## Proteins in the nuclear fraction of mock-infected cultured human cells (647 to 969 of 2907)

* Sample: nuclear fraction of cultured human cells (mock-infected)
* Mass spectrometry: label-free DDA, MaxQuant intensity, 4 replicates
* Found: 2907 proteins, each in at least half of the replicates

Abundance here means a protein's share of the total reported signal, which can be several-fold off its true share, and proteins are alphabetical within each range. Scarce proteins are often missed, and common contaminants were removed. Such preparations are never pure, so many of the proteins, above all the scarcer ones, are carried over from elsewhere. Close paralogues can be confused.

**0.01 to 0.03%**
AAAS; AATF; ABCF2; ACLY; ACTR3; AHCTF1; AHCY; AKAP8; ANXA4; APEX1; ARID2.
ARPC4; ATAD1; ATP1A1; ATP6V1A; BCCIP; BPTF; BSG; CACYBP; CALR; CAPZA1; CCDC12.
CCT7; CD2BP2; CDH2; CDK1; CDK11B; CENPF; CHAF1A; CHAF1B; CHCHD3; CHD1; CKAP2.
CMAS; COIL; COQ6; COX7A2; CPSF3; CSE1L; CSNK2A1/CSNK2A3; CSNK2A2; CSNK2B; CSTF2; CSTF3.
CTBP2; CTNNB1; CTNND1; CTPS1; CTR9; CTTN; CUL4B; CWC15; DCAF13; DDOST; DDX10.
DDX51; DDX52; EDC4; EDF1; EEF1B2; EIF2A; EIF3D; EIF3G; EIF3J; EIF3M; EIF4B.
EIF4G2; EMD; EPB41L3; ERLIN2; ESYT1; EXOSC2; EXOSC4; EXOSC6; FARSB; FAU; FKBP3.
GAR1; GATAD2A; GK/GK3; GNAI3; GNL3L; GPATCH4; GPKOW; GRSF1; GRWD1; GTF3C1; GTF3C4.
HDGF; HDGFL2; HDLBP; HELLS; HMGN5; HSPA4; HSPE1; IARS2; IMP3; IMPDH2; IPO5.
IQGAP1; ISY1; KARS1; KAT7; KDM1A; KIF23; KPNA3; LARP1; LBR; LSM2; LSM3.
LSM4; LSM8; MACF1; MAPRE1; MDH2; MECP2; MSN; MTDH; MTHFD1; MYEF2; MYL12A/MYL12B/MYL9.
MYL6; MYO1B; NBN; NDUFS1; NGDN; NHP2; NOL10; NOL7; NOP10; NSUN2; NUP37.
NUP85; NUP88; PAK1IP1; PDCD6; PDIA4; PEBP1; PFN1; PGAM1; PHF3; PHF6; PINX1.
POLR1B; POLR1C; POLR1G; POLR2E; POLR2H; PON2; PPAN; PPHLN1; PPIL1; PPIL4; PPP1CB.
PPP1R10; PRDX6; PRMT1; PRPF31; PRPF38A; PRRC2C; PWP1; PYCR2; RARS1; RBBP6; RBM12B.
RBM19; RBM22; RBM42; RCL1; RFC1; RFC4; RFC5; RPF2; RPL34; RPL37A; RPL7L1.
RPN2; RPRD2; RPS15; RRP9; RTRAF; SCAF11; SCAF4; SCML2; SCRIB; SEC13; SEH1L.
SF3B4; SF3B5; SIN3A; SKP1; SLC25A3; SLTM; SMARCD2; SMC4; SNAP23; SPOUT1; SREK1.
SSB; ST13/ST13P5/ST13P4; STIP1; STOML2; STRBP; SUZ12; SYMPK; TAGLN2; TEX10; TFIP11; THOC2.
THOC5; THOC6; TKT; TP53BP1; TRIM24; TRIP12; TRRAP; TUFM; UBA1; UBE2I; UCHL1.
UPF1; UQCRC1; UQCRC2; UTP4; VAPA; VIRMA; WDR1; WDR33; WDR5; WIZ; XPO1.
XRCC1; YES1; ZC3H18; ZNF207.

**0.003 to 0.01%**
ACTR2; AIFM1; AIMP1; ANXA5; ARHGDIA; ATAD2; ATXN2L; BCAP31; BCL7A; BCOR; CAD; CADM1; CANX; CAPZB; CDC40; CDC73; CLTA; COX5A; CPSF2; DHX37; DHX8; DIMT1; DIS3.
DPF2; DRG1; DYNC1H1; DYNLL1; EEF1D; EPB41; ETF1; EXOSC3; EXOSC7; FAM98A; FANCI; GATAD2B; GDI2; GOT2; HACD3; IGF2BP3; INCENP; IWS1; KIF22; KIF2A; MARCKSL1; MEAF6; METAP2.
MORF4L1; MOV10; MPHOSPH8; MSI2; MT-CO2; MTCH2; NDC1; NLE1; NOP53; NSA2; NSD2; NUP43; OGT; PCYT2; POP1; PPIG; PPIH; PRC1; PRRC2A; PTMA; RACGAP1; RAD23B; RCOR1.
RIOX1; RRP7A; RSL24D1; SAP18; SART3; SFSWAP; SLC25A6; SMARCA1; SMARCB1; SUN1; TCF20; TMA16; TMEM209; TNPO1; TOX4; TPP2; USP9X; WDR6; ZNF384.